# Ig-like domain-containing protein (A0A337S7U4), Felis catus

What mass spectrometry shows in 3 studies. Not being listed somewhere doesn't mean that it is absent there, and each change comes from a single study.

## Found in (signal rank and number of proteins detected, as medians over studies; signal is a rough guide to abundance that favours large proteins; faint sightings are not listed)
  blood serum | rank 17 of 1600 (1 study)
  oocytes | rank 210 of 3200 (1 study)

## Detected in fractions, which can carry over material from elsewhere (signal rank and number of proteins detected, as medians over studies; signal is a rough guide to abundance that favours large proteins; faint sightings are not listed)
  blood plasma, extracellular vesicles | rank 37 of 120 (1 study)